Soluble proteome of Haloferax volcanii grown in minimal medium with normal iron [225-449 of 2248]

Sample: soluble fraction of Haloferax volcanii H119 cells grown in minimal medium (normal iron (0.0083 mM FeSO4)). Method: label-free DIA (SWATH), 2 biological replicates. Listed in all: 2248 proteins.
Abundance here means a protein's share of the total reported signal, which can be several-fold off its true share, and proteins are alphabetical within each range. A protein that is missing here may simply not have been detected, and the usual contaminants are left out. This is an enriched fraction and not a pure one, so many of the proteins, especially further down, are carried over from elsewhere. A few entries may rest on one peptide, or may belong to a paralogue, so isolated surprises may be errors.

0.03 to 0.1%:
acyl-CoA synthetase (acs1) [HVO_0894]; alcohol dehydrogenase (adh1) [HVO_2428]; adenylate kinase (adk1) [HVO_2496]; Probable low-salt glycan biosynthesis reductase Agl14 (agl14) [D4GU71]; UDP-glucose 6-dehydrogenase AglM (aglM) [D4GYH5]; alanine--tRNA ligase (alaS1) [HVO_0206]; purine phosphoribosyltransferase (adenine phosphoribosyltransferase, xanthine-guanine phosphoribosyltransferase (apt2) [HVO_0334]; probable (argD) [HVO_0043]; probable glutamate--argW ligase (argX) [HVO_0046]; 3-phosphoshikimate 1-carboxyvinyltransferase (aroA) [HVO_1308]; 3-dehydroquinate synthase, type II (aroB) [HVO_0792]; chorismate synthase (aroC) [HVO_1306]; shikimate kinase, archaeal-type (aroK) [HVO_1323]; ArsA family ATPase (arsA1) [HVO_0724]; pyridoxal phosphate-dependent aminotransferase (aspC1) [HVO_1604]; A-type ATP synthase subunit C (atpC) [Q48330]; A-type ATP synthase subunit H (atpH) [HVO_0310]; carbamoyl-phosphate synthase (glutamine-hydrolyzing) small subunit (carA) [HVO_2508]; CRISPR-associated protein Cas7 (cas7) [D4GQN6]; CRISPR-associated protein Cas8b (cas8b) [D4GQN5]; ba3-type terminal oxidase subunit II (cbaB) [HVO_0944]; cobalt-precorrin-4 C11-methyltransferase (cbiF) [HVO_B0060]; cobalt-factor-III C17-methyltransferase (cbiH2) [HVO_B0057]; cobalt-factor-II C20-methyltransferase (cbiL) [HVO_B0061]; cobalt-precorrin-6B C15-methyltransferase (decarboxylating (cbiT) [HVO_B0062]; arNOG05511 family protein (AAA-type ATPase core domain protein (cdc48d) [HVO_1907]; cytidine deaminase (cdd) [HVO_1581].
aconitate hydratase (citB2) [HVO_0541]; coenzyme F420:L-glutamate ligase (cofE) [HVO_1936]; creatininase domain protein (cre2) [HVO_1235]; metal-dependent carboxypeptidase (cxp) [HVO_0417]; 4-hydroxy-tetrahydrodipicolinate synthase (dapA) [HVO_1101]; D-2-hydroxyacid dehydrogenase (NADP (ddh) [HVO_1932]; D-galactonate dehydratase (dgoD1) [HVO_A0331]; phosphoenolpyruvate--dihydroxyacetone phosphotransferase subunit DhaK (dhaK) [HVO_1546]; probable phosphoenolpyruvate-protein phosphoryltransferase (dhaM) [HVO_1544]; ABC-type transport system permease protein (probable substrate dipeptide/oligopeptide (dppB2) [HVO_0629]; ferritin/Dps domain protein (dpsA2) [HVO_0213]; dihydrolipoamide S-acyltransferase (dsa1) [HVO_2960]; electron transfer flavoprotein alpha subunit (etfA1) [HVO_0304]; enoyl-CoA hydratase (fadA1) [HVO_1387]; enoyl-CoA hydratase (fadA4) [HVO_A0505]; Fructose-bisphosphate aldolase class 2 (fba) [D4GYE0]; methylenetetrahydrofolate dehydrogenase / methenyltetrahydrofolate cyclohydrolase (folD) [HVO_2865]; Cell division protein FtsZ 1 (ftsZ1) [Q48327]; aspartyl/glutamyl-tRNA(Asn/Gln) amidotransferase subunit A (gatA) [HVO_1054]; glutamyl-tRNA(Gln) amidotransferase subunit D (gatD) [HVO_2511]; glycine cleavage system protein P alpha subunit (gcvP1) [HVO_2402]; glycine cleavage system protein P beta subunit (gcvP2) [HVO_2401]; glycine cleavage system protein T (gcvT) [HVO_2404]; glutamate dehydrogenase (NAD (gdhA3) [HVO_B0266]; glutamate synthase (ferredoxin) large subunit (gltB) [HVO_0869]; glycine--tRNA ligase (glyS) [HVO_0054]; 6-phosphogluconate dehydrogenase, NAD(+)-dependent, decarboxylating (gndA) [D4GST8].
phosphoglycerate mutase, 2,3-biphosphateglycerate-independent type (gpmI) [HVO_2516]; inosine-5'-monophosphate dehydrogenase (guaB2) [HVO_A0584]; DNA gyrase subunit A (gyrA) [HVO_1573]; haloacid dehalogenase, type II (hadL) [HVO_2389]; porphobilinogen synthase (hemB) [HVO_0087]; glutamate-1-semialdehyde 2,1-aminomutase (hemL) [HVO_0081]; coproheme decarboxylase HemQ (hemQ) [HVO_1871]; 1-(5-phosphoribosyl)-5-[(5-phosphoribosylamino)methylideneamino] imidazole-4-carboxamide isomerase (hisA) [HVO_2988]; histidinol dehydrogenase (hisD) [HVO_2675]; imidazole glycerol-phosphate synthase subunit HisF (hisF) [HVO_1044]; ATP phosphoribosyltransferase (hisG) [HVO_0161]; histidine--tRNA ligase (hisS) [HVO_1854]; homoserine dehydrogenase (hom2) [HVO_0601]; Uncharacterized protein (HVO_0028); PUA domain protein (HVO_0390); Uncharacterized protein (HVO_0407); arNOG04375 family protein (homolog to PilT-type ATPase) (HVO_0421); ABCE1 family ribosome recycling factor (HVO_0424); probable 6-oxopurine nucleoside phosphorylase (HVO_0692); stomatin family protein (HVO_0801); amine oxidase domain protein (HVO_0817); DUF7319 domain-containing protein (HVO_0845); FAD-dependent oxidoreductase (HVO_0889); glyoxalase domain protein (HVO_0914); Uncharacterized protein (HVO_0989); probable oxidoreductase (aldo-keto reductase family protein) (HVO_1009); Probable metalloprotease HVO_1016 (HVO_1016) [D4GVJ3].
HEAT-PBS family protein (HVO_1020); UspA domain protein (HVO_1087); probable S-adenosylmethionine-dependent methyltransferase (HVO_1093); HTH domain protein (HVO_1133); DUF7527 domain-containing protein (HVO_1134); IS200-type transposase HfIRS11 (HVO_1150); START domain protein (HVO_1187); HTH domain protein (HVO_1209); redoxin domain protein (HVO_1250); Lrp/AsnC family transcription regulator (HVO_1265); metal-dependent hydrolase domain protein (HVO_1290); cro/C1 family transcription regulator (HVO_1299); Lrp/AsnC family transcription regulator (HVO_1303); Putative transcriptional regulator HVO_1357 (HVO_1357) [D4GXP4]; UPF0145 family protein (HVO_1377); FAD-dependent oxidoreductase (homolog to geranylgeranyl reductase) (HVO_1396); thioesterase domain protein (HVO_1550); HTH/CBS domain protein (HVO_1559); UPF0212 family protein (HVO_1560); LctP family transport protein (HVO_1696); pyridoxal phosphate-dependent aminotransferase (homolog to histidinol-phosphate aminotransferase / aspartate aminotransferase) (HVO_1699); ABC-type transport system periplasmic substrate-binding protein (HVO_1705); Lrp/AsnC family transcription regulator (HVO_1792); DHH/RecJ family phosphoesterase (HVO_1824); probable oxidoreductase (aldo-keto reductase family protein) (HVO_1874); Uncharacterized protein (HVO_2018); DoxX domain protein (HVO_2027).
phosphotransferase system component IIA (HVO_2102); UspA domain protein (HVO_2156); probable secreted glycoprotein (HVO_2160); Lrp/AsnC family transcription regulator (HVO_2210); AstE domain protein (HVO_2225); UspA domain protein (HVO_2239); HGPRTase-like protein 2 (HVO_2250) [D4GVW6]; GIY-YIG domain-containing protein (HVO_2255); YfiH family protein (HVO_2322); flavin-dependent pyridine nucleotide oxidoreductase (HVO_2345); small CPxCG-related zinc finger protein (HVO_2400); DUF2150 family protein (HVO_2417); DUF7975 domain-containing protein (HVO_2498); Lrp/AsnC family transcription regulator (HVO_2507); probable oxidoreductase (short-chain dehydrogenase family) (HVO_2529); FAD-dependent oxidoreductase (homolog to geranylgeranyl reductase) (HVO_2650); glyoxalase domain protein (HVO_2662); HpcH/HpaI aldolase family protein (HVO_2665); pyridoxal phosphate-dependent aminotransferase (HVO_2671); GFO family oxidoreductase (HVO_2707); Lrp/AsnC family transcription regulator (HVO_2858); Transcriptional regulator (HVO_2861); ornithine cyclodeaminase family protein (HVO_2879); GNAT family acetyltransferase (HVO_2930); UspA domain protein (HVO_A0086); ParA domain protein (HVO_A0458); UspA domain protein (HVO_A0496).
Cobalamin biosynthesis protein (HVO_B0055); DUF336 family protein (HVO_B0084); homolog to mandelate racemase / homolog to muconate lactonizing enzyme (HVO_B0087); homolog to mandelate racemase / homolog to muconate lactonizing enzyme (HVO_B0111); fumarylacetoacetase family protein (HVO_B0115); UPF0261 family protein (HVO_B0216); bifunctional short chain isoprenyl diphosphate synthase (idsA1) [HVO_2725]; 3-isopropylmalate dehydratase small subunit (leuD1) [HVO_1503]; ABC-type transport system periplasmic substrate-binding protein (probable substrate branched-chain amino acids (livJ3) [HVO_2798]; Dihydrolipoyl dehydrogenase (lpdA) [Q04829]; diaminopimelate decarboxylase (lysA) [HVO_1098]; 1,4-dihydroxy-2-naphthoyl-CoA synthase (menB) [HVO_1465]; probable demethylmenaquinone methyltransferase (menG) [HVO_0309]; probable 5,10-methylenetetrahydrofolate reductase (mer) [HVO_1937]; cystathionine synthase/lyase (cystathionine gamma-synthase, cystathionine gamma-lyase, cystathionine beta-lyase (metB1) [HVO_2750]; O-acetylhomoserine aminocarboxypropyltransferase (methionine synthase (metY1) [HVO_2999]; AAA-type ATPase (MoxR subfamily (moxR3) [HVO_2168]; probable NADH dehydrogenase (ndh1) [HVO_1578]; NADH-quinone oxidoreductase subunit C/D (nuoCD) [D4GVF7]; NADH dehydrogenase-like complex subunit H (nuoH) [HVO_0981]; NADH dehydrogenase-like complex subunit I (nuoI) [HVO_0982]; origin-associated GTP-binding protein OapA (oapA) [HVO_3014]; ParA domain protein (parA2) [HVO_B0018]; ParA domain protein (parA3) [HVO_A0003]; propionyl-CoA carboxylase biotin carboxylase component (pccA) [HVO_2486]; (S)-3-O-geranylgeranylglyceryl phosphate synthase 1 (pcrB1) [HVO_0680]; aminopeptidase (homolog to leucyl aminopeptidase / aminopeptidase T (pepB2) [HVO_1829].
cytochrome bc1 complex cytochrome b/c subunit (petD) [HVO_0841]; 1-phosphofructokinase (pfkB) [D4GYE6]; PhoU domain protein (phoU1) [HVO_1181]; PhzF family protein (phzF1) [HVO_0696]; phosphohexomutase (phosphoglucomutase / phosphomannomutase (pmm4) [HVO_2989]; DNA-directed DNA polymerase D large subunit (polD2) [HVO_0065]; phosphoenolpyruvate carboxylase (ppc) [HVO_2621]; gamma-glutamyl phosphate reductase (proA) [HVO_1370]; glutamate 5-kinase (proB) [HVO_1371]; proline--tRNA ligase (proS) [HVO_0870]; Proteasome subunit alpha 2 (psmA2) [Q9V2V5]; ABC-type transport system periplasmic substrate-binding protein (probable substrate phosphate (pstS1) [HVO_2375]; Phosphoenolpyruvate-protein phosphotransferase (ptsI) [D4GYE2]; adenylosuccinate lyase (purB) [HVO_1084]; phosphoribosylaminoimidazole-succinocarboxamide synthase (purC) [HVO_2193]; amidophosphoribosyltransferase (purF) [HVO_2721]; phosphoribosylformylglycinamidine synthase subunit PurL (purL) [HVO_1048]; phosphoribosylformylglycinamidine cyclo-ligase (purM) [HVO_1557]; phosphoribosylformylglycinamidine synthase subunit PurQ (purQ) [HVO_2188]; formyltetrahydrofolate deformylase (purU) [HVO_2191]; tRNA pseudouridine synthase Pus10 (pus10) [HVO_1979]; pyruvate kinase (pykA) [HVO_0806]; uridylate kinase (pyrH) [HVO_1866]; NADPH:quinone reductase (qor3) [HVO_2467]; 7-cyano-7-deazaguanine synthase (queC) [HVO_1716]; ribulose-bisphosphate carboxylase (rbcL) [HVO_0970]; replication factor C small subunit (rfcA) [HVO_0203].
ribonuclease R (rnr) [HVO_0388]; arginase (rocF) [HVO_1575]; replication protein A (rpa1) [HVO_1338]; replication protein A (rpa3) [HVO_0292]; ribose-5-phosphate isomerase (rpiA) [HVO_0195]; 50S ribosomal protein L15 (rpl15) [HVO_2542]; 50S ribosomal protein L20e (rpl20e) [HVO_0118]; 50S ribosomal protein L22 (rpl22) [HVO_2559]; 50S ribosomal protein L32e (rpl32e) [HVO_2547]; 50S ribosomal protein L37e (rpl37e) [HVO_2722]; 50S ribosomal protein L39e (rpl39e) [HVO_0115]; 50S ribosomal protein L43e (rpl43e) [HVO_0654]; 50S ribosomal protein L6 (rpl6) [HVO_2548]; 30S ribosomal protein S19e (rps19e) [HVO_1858]; 30S ribosomal protein S3 (rps3) [HVO_2558]; ribosome maturation protein Sdo1 (sdo1) [HVO_1344]; probable cysteine desulfurase (sufS2) [HVO_A0635]; Sec-independent protein translocase protein TatAt (tatAt) [D4GWC8]; transcription regulator ThiR (thiR) [HVO_0662]; threonine synthase (thrC2) [HVO_0818]; threonine synthase (thrC3) [HVO_2969]; translation initiation factor aIF-1 (SUI1 protein, bacterial-type IF3 (tif1a) [HVO_1946]; translation initiation factor aIF-2 alpha subunit (tif2a) [HVO_0699]; translation initiation factor aIF-2 beta subunit / probable RNA-binding protein (tif2b2) [HVO_2242]; translation initiation factor aIF-5B (bacterial-type IF2 (tif5B) [HVO_1963]; TrkA domain protein (trkA4) [HVO_2211]; tRNA (cytidine(56)-2'-O)-methyltransferase) (trm56) [HVO_1173].
TrmB family transcription regulator TrmB (trmB) [HVO_2688]; probable phosphoribosyltransferase (homolog to anthranilate phosphoribosyltransferase (trpD2) [HVO_2226]; thioredoxin-disulfide reductase (trxB1) [HVO_1031]; UvrABC system protein A (uvrA) [HVO_0393]; Volactin (volA) [D4GU28]; D-xylonate dehydratase (xacD) [D4GP40]; probable M28 family peptidase (homolog to aminopeptidase YwaD (ywaD1) [HVO_0836]; ABC-type transport system periplasmic substrate-binding protein (probable substrate zinc (znuA1) [HVO_2397]; ABC-type transport system ATP-binding protein (probable substrate zinc (znuC1) [HVO_2398].